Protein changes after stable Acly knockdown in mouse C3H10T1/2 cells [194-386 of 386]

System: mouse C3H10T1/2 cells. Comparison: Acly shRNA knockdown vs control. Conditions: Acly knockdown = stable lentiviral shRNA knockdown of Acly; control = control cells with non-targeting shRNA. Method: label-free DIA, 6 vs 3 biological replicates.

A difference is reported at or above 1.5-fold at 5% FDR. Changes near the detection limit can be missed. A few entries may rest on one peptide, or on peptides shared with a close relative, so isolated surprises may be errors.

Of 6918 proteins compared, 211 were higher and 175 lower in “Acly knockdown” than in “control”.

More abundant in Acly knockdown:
gene name,accession,name,factor,same direction in
Pcolce,Q61398,Procollagen C-endopeptidase enhancer 1,1.9×,6/6
Knl1,Q66JQ7,Outer kinetochore KNL1 complex subunit KNL1,1.9×,6/6
Zfp36l2,P23949,mRNA decay activator protein ZFP36L2,1.9×,6/6
Rai1,Q61818,Retinoic acid-induced protein 1,1.9×,6/6
Pkp2,Q9CQ73,Plakophilin-2,1.9×,6/6
Tada3,Q8R0L9,Transcriptional adapter 3,1.8×,6/6
Macrod1,Q922B1,ADP-ribose glycohydrolase MACROD1,1.8×,6/6
Ankrd11,E9Q4F7,Ankyrin repeat domain-containing protein 11,1.8×,6/6
Pex19,Q8VCI5,Peroxisomal biogenesis factor 19,1.8×,6/6
Ubr7,Q8BU04,Putative E3 ubiquitin-protein ligase UBR7,1.8×,6/6
Ccnd1,P25322,G1/S-specific cyclin-D1,1.8×,6/6
Cibar1,Q8BP22,CBY1-interacting BAR domain-containing protein 1,1.8×,6/6
Kif22,Q3V300,Kinesin-like protein KIF22,1.8×,6/6
Rfk,Q8CFV9,Riboflavin kinase,1.8×,6/6
Optn,Q8K3K8,Optineurin,1.8×,6/6
Prdm5,Q9CXE0,PR domain zinc finger protein 5,1.8×,6/6
Zgpat,Q8VDM1,Zinc finger CCCH-type with G patch domain-containing protein,1.8×,6/6
Cep250,Q60952,Centrosome-associated protein CEP250,1.8×,6/6
Smpd1,Q04519,Sphingomyelin phosphodiesterase,1.8×,6/6
Tax1bp1,Q3UKC1,Tax1-binding protein 1 homolog,1.8×,6/6
Gkap1,Q9JMB0,G kinase-anchoring protein 1,1.8×,6/6
Ctsz,Q9WUU7,Cathepsin Z,1.8×,6/6
Ltbp1,Q8CG19,Latent-transforming growth factor beta-binding protein 1,1.8×,6/6
Zmynd11,Q8R5C8,Zinc finger MYND domain-containing protein 11,1.8×,6/6
Saraf,Q8R3Q0,Store-operated calcium entry-associated regulatory factor,1.8×,6/6
Akr1d1,Q8VCX1,Aldo-keto reductase family 1 member D1,1.8×,6/6
Creg1,O88668,Protein CREG1,1.8×,6/6
Odf2,A3KGV1,Outer dense fiber protein 2,1.8×,6/6
Ckap2l,Q7TS74,Cytoskeleton-associated protein 2-like,1.7×,6/6
Pex7,P97865,Peroxisomal targeting signal 2 receptor,1.7×,6/6
Cdk13,Q69ZA1,Cyclin-dependent kinase 13,1.7×,6/6
Sulf2,Q8CFG0,Extracellular sulfatase Sulf-2,1.7×,6/6
Timp1,P12032,Metalloproteinase inhibitor 1,1.7×,6/6
Mpp2/Pals2,Q9WV34,MAGUK p55 subfamily member 2,1.7×,6/6
Topors,Q80Z37,E3 ubiquitin-protein ligase Topors,1.7×,6/6
Cdca2,Q14B71,Cell division cycle-associated protein 2,1.7×,6/6
Trappc6a,Q78XR0,Trafficking protein particle complex subunit 6A,1.7×,6/6
Cavin3,Q91VJ2,Caveolae-associated protein 3,1.7×,6/6
Aff4,Q9ESC8,AF4/FMR2 family member 4,1.7×,6/6
Rbm5,Q91YE7,RNA-binding protein 5,1.7×,6/6
Hmces,Q8R1M0,Abasic site processing protein HMCES,1.7×,6/6
Ring1,O35730,E3 ubiquitin-protein ligase RING1,1.7×,6/6
Tfdp1,Q08639,Transcription factor Dp-1,1.7×,6/6
Cbfb,Q08024,Core-binding factor subunit beta,1.7×,6/6
Gpatch11,Q3UFS4,G patch domain-containing protein 11,1.7×,6/6
Pdzd11,Q9CZG9,PDZ domain-containing protein 11,1.7×,6/6
Polr3g,Q6NXY9,DNA-directed RNA polymerase III subunit RPC7,1.7×,6/6
Calu,O35887,Calumenin,1.7×,6/6
Prc1,Q99K43,Protein regulator of cytokinesis 1,1.7×,6/6
Gpc1,Q9QZF2,Glypican-1,1.7×,6/6
Ist1,Q9CX00,IST1 homolog,1.7×,6/6
Lpin1,Q91ZP3,Phosphatidate phosphatase LPIN1,1.7×,6/6
Cggbp1,Q8BHG9,CGG triplet repeat-binding protein 1,1.7×,6/6
Grsf1,Q8C5Q4,G-rich sequence factor 1,1.7×,6/6
Chmp3,Q9CQ10,Charged multivesicular body protein 3,1.7×,6/6
Klf5,Q9Z0Z7,Krueppel-like factor 5,1.7×,5/5
Tjp2,Q9Z0U1,Tight junction protein 2,1.7×,6/6
Zc3h18,Q0P678,Zinc finger CCCH domain-containing protein 18,1.6×,6/6
Hmmr,Q00547,Hyaluronan mediated motility receptor,1.6×,6/6
Maz,P56671,Myc-associated zinc finger protein,1.6×,6/6
Spindoc,Q05AH6,Spindlin interactor and repressor of chromatin-binding protein,1.6×,6/6
Atn1,O35126,Atrophin-1,1.6×,6/6
Samd1,D3YXK1,Sterile alpha motif domain-containing protein 1,1.6×,6/6
Frmd8,Q3UFK8,FERM domain-containing protein 8,1.6×,6/6
Frg1,P97376,Protein FRG1,1.6×,6/6
Ssu72,Q9CY97,RNA polymerase II subunit A C-terminal domain phosphatase SSU72,1.6×,6/6
Gtse1,Q8R080,G2 and S phase-expressed protein 1,1.6×,6/6
Ess2,O70279,Splicing factor ESS-2 homolog,1.6×,6/6
Asah1,Q9WV54,Acid ceramidase,1.6×,6/6
Mtcl2,E1U8D0,Microtubule cross-linking factor 2,1.6×,6/6
Uhrf1,Q8VDF2,E3 ubiquitin-protein ligase UHRF1,1.6×,6/6
Ajuba,Q91XC0,LIM domain-containing protein ajuba,1.6×,6/6
Pard3,Q99NH2,Partitioning defective 3 homolog,1.6×,6/6
Lsm14b,Q8CGC4,Protein LSM14 homolog B,1.6×,6/6
Nde1,Q9CZA6,Nuclear distribution protein nudE homolog 1,1.6×,6/6
Col5a2,Q3U962,Collagen alpha-2(V) chain,1.6×,6/6
Lamc1,P02468,Laminin subunit gamma-1,1.6×,6/6
Fkbp2,P45878,Peptidyl-prolyl cis-trans isomerase FKBP2,1.6×,6/6
Siva1,O54926,Apoptosis regulatory protein Siva,1.6×,6/6
Txnrd2,Q9JLT4,"Thioredoxin reductase 2, mitochondrial",1.6×,6/6
Nsd2,Q8BVE8,Histone-lysine N-methyltransferase NSD2,1.6×,6/6
Safb,D3YXK2,Scaffold attachment factor B1,1.6×,6/6
Ltv1,Q6NSQ7,Protein LTV1 homolog,1.6×,6/6
Nrp2,O35375,Neuropilin-2,1.6×,6/6
Spen,Q62504,Msx2-interacting protein,1.6×,6/6
Kif20b,Q80WE4,Kinesin-like protein KIF20B,1.6×,6/6
Cenpc,P49452,Centromere protein C,1.6×,6/6
Ckap2,Q3V1H1,Cytoskeleton-associated protein 2,1.6×,6/6
Ark2n,Q8BH50,Protein ARK2N,1.6×,6/6
Cebpzos,Q8BTE5,Protein CEBPZOS,1.6×,6/6
Yju2,Q9D6J3,Splicing factor YJU2,1.6×,6/6
Ndc80,Q9D0F1,Kinetochore protein NDC80 homolog,1.6×,6/6
Phc2,Q9QWH1,Polyhomeotic-like protein 2,1.6×,6/6
Lamb1,P02469,Laminin subunit beta-1,1.6×,6/6
Txlna,Q6PAM1,Alpha-taxilin,1.6×,6/6
Tom1,O88746,Target of Myb1 membrane trafficking protein,1.6×,6/6
Eef1akmt2,Q9D853,EEF1A lysine methyltransferase 2,1.6×,6/6
Fbln2,P37889,Fibulin-2,1.6×,6/6
Cdk5rap2,Q8K389,CDK5 regulatory subunit-associated protein 2,1.5×,6/6
Clybl,Q8R4N0,"Citramalyl-CoA lyase, mitochondrial",1.5×,6/6
Q9CR55,Q9CR55,UPF0547 protein C16orf87 homolog,1.5×,6/6
Hnrnpul2,Q00PI9,Heterogeneous nuclear ribonucleoprotein U-like protein 2,1.5×,6/6
Akap8,Q9DBR0,A-kinase anchor protein 8,1.5×,6/6
Rad51ap1,Q8C551,RAD51-associated protein 1,1.5×,6/6
Smndc1,Q8BGT7,Survival of motor neuron-related-splicing factor 30,1.5×,6/6
Fhl3,Q9R059,Four and a half LIM domains protein 3,1.5×,6/6
Klhdc2,Q4G5Y1,Kelch domain-containing protein 2,1.5×,6/6
Nucb1,Q02819,Nucleobindin-1,1.5×,6/6
Loxl3,Q9Z175,Lysyl oxidase homolog 3,1.5×,6/6
Hspa4l,P48722,Heat shock 70 kDa protein 4L,1.5×,6/6
Akap12,Q9WTQ5,A-kinase anchor protein 12,1.5×,6/6
Atf1/Creb1,P81269,Cyclic AMP-dependent transcription factor ATF-1,1.5×,6/6
Acin1,Q9JIX8,Apoptotic chromatin condensation inducer in the nucleus,1.5×,6/6

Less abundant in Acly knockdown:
gene,accession,description,factor,same direction in
Derl1,Q99J56,Derlin-1,1.8×,6/6
Elp3,Q9CZX0,Elongator complex protein 3,1.8×,6/6
Nf1,Q04690,Neurofibromin,1.8×,6/6
Ldb1,P70662,LIM domain-binding protein 1,1.8×,6/6
Thada,A8C756,tRNA (32-2'-O)-methyltransferase regulator THADA,1.8×,6/6
Tspan31,Q9CQ88,Tetraspanin-31,1.8×,6/6
Bri3bp,Q8BXV2,BRI3-binding protein,1.8×,6/6
Skic2,Q6NZR5,Superkiller complex protein 2,1.8×,6/6
Zzef1,Q5SSH7,Zinc finger ZZ-type and EF-hand domain-containing protein 1,1.8×,6/6
Cstb,Q62426,Cystatin-B,1.8×,6/6
Tfrc,Q62351,Transferrin receptor protein 1,1.8×,6/6
Dalrd3,Q6PJN8,DALR anticodon-binding domain-containing protein 3,1.8×,6/6
Vwa5a,Q99KC8,von Willebrand factor A domain-containing protein 5A,1.7×,6/6
Cip2a,Q8BWY9,Protein CIP2A,1.7×,6/6
Psmb9,P28076,Proteasome subunit beta type-9,1.7×,6/6
Asl,Q91YI0,Argininosuccinate lyase,1.7×,6/6
Ctps2,P70303,CTP synthase 2,1.7×,6/6
Samhd1,Q60710,Deoxynucleoside triphosphate triphosphohydrolase SAMHD1,1.7×,6/6
Ptgr1,Q91YR9,Prostaglandin reductase 1,1.7×,6/6
Nceh1,Q8BLF1,Neutral cholesterol ester hydrolase 1,1.7×,6/6
Tdrd7,Q8K1H1,Tudor domain-containing protein 7,1.7×,6/6
Tspan6,O70401,Tetraspanin-6,1.7×,6/6
Golm1,Q91XA2,Golgi membrane protein 1,1.7×,4/4
Prkcb,P68404,Protein kinase C beta type,1.7×,6/6
Rhpn2,Q8BWR8,Rhophilin-2,1.7×,6/6
Acsf2,Q8VCW8,"Medium-chain acyl-CoA ligase ACSF2, mitochondrial",1.7×,6/6
Xdh,Q00519,Xanthine dehydrogenase/oxidase,1.7×,6/6
Cmtr1,Q9DBC3,Cap-specific mRNA (nucleoside-2'-O-)-methyltransferase 1,1.7×,6/6
Slc44a2,Q8BY89,Choline transporter-like protein 2,1.7×,6/6
Dnaaf5,B9EJR8,Dynein axonemal assembly factor 5,1.7×,6/6
Usp24,B1AY13,Ubiquitin carboxyl-terminal hydrolase 24,1.7×,6/6
Atm,Q62388,Serine-protein kinase ATM,1.7×,6/6
Mgmt,P26187,Methylated-DNA--protein-cysteine methyltransferase,1.7×,6/6
Ube3b,Q9ES34,Ubiquitin-protein ligase E3B,1.7×,6/6
Stat3,P42227,Signal transducer and activator of transcription 3,1.6×,6/6
Inpp1,P49442,Inositol polyphosphate 1-phosphatase,1.6×,6/6
Rps21,Q9CQR2,Small ribosomal subunit protein eS21,1.6×,6/6
Tm9sf1,Q9DBU0,Transmembrane 9 superfamily member 1,1.6×,6/6
Cluh,Q5SW19,Clustered mitochondria protein homolog,1.6×,6/6
Cox6b1,P56391,Cytochrome c oxidase subunit 6B1,1.6×,6/6
Hkdc1,Q91W97,Hexokinase HKDC1,1.6×,6/6
Ipo9,Q91YE6,Importin-9,1.6×,6/6
Trip13,Q3UA06,Pachytene checkpoint protein 2 homolog,1.6×,6/6
Itpr3,P70227,"Inositol 1,4,5-trisphosphate-gated calcium channel ITPR3",1.6×,6/6
Ugt1a9/Ugt1a1/Ugt1a6/…,Q62452,UDP-glucuronosyltransferase 1A9,1.6×,6/6
Tst,P52196,Thiosulfate sulfurtransferase,1.6×,6/6
Usp9x,P70398,Ubiquitin carboxyl-terminal hydrolase 9X,1.6×,6/6
Ipo5,Q8BKC5,Importin-5,1.6×,6/6
Gltp,Q9JL62,Glycolipid transfer protein,1.6×,6/6
Apaf1,O88879,Apoptotic protease-activating factor 1,1.6×,6/6
Elp1,Q7TT37,Elongator complex protein 1,1.6×,6/6
Heatr6,Q6P1G0,HEAT repeat-containing protein 6,1.6×,6/6
Man2c1,Q91W89,Alpha-mannosidase 2C1,1.6×,6/6
Birc6,O88738,Dual E2 ubiquitin-conjugating enzyme/E3 ubiquitin-protein ligase BIRC6,1.6×,6/6
Ndufa12,Q7TMF3,NADH dehydrogenase [ubiquinone] 1 alpha subcomplex subunit 12,1.6×,6/6
Ptbp3,Q8BHD7,Polypyrimidine tract-binding protein 3,1.6×,6/6
Xpo7,Q9EPK7,Exportin-7,1.6×,6/6
Prmt5,Q8CIG8,Protein arginine N-methyltransferase 5,1.6×,6/6
Nrdc,Q8BHG1,Nardilysin,1.6×,6/6
Vars1,Q9Z1Q9,Valine--tRNA ligase,1.6×,6/6
Fas,P25446,Tumor necrosis factor receptor superfamily member 6,1.6×,6/6
Gcn1,E9PVA8,Stalled ribosome sensor GCN1,1.6×,6/6
Stom,P54116,Stomatin,1.6×,6/6
Mtnd1,P03888,NADH-ubiquinone oxidoreductase chain 1,1.6×,6/6
Arfgef1,G3X9K3,Brefeldin A-inhibited guanine nucleotide-exchange protein 1,1.6×,6/6
Rabgap1,A2AWA9,Rab GTPase-activating protein 1,1.6×,6/6
Eef2,P58252,Elongation factor 2,1.5×,6/6
Pnpt1,Q8K1R3,"Polyribonucleotide nucleotidyltransferase 1, mitochondrial",1.5×,6/6
Naa25,Q8BWZ3,"N-alpha-acetyltransferase 25, NatB auxiliary subunit",1.5×,6/6
Vapb,Q9QY76,Vesicle-associated membrane protein-associated protein B,1.5×,6/6
Gapvd1,Q6PAR5,GTPase-activating protein and VPS9 domain-containing protein 1,1.5×,6/6
Dhx36,Q8VHK9,ATP-dependent DNA/RNA helicase DHX36,1.5×,6/6
Ascc2,Q91WR3,Activating signal cointegrator 1 complex subunit 2,1.5×,6/6
Pla2g4a,P47713,Cytosolic phospholipase A2,1.5×,6/6
Apbb1ip,Q8R5A3,Amyloid beta A4 precursor protein-binding family B member 1-interacting protein,1.5×,6/6
Isoc1,Q91V64,Isochorismatase domain-containing protein 1,1.5×,6/6
Clasp1,Q80TV8,CLIP-associating protein 1,1.5×,6/6
Galk1,Q9R0N0,Galactokinase,1.5×,6/6
Acp2,P24638,Lysosomal acid phosphatase,1.5×,6/6
Cul7,Q8VE73,Cullin-7,1.5×,6/6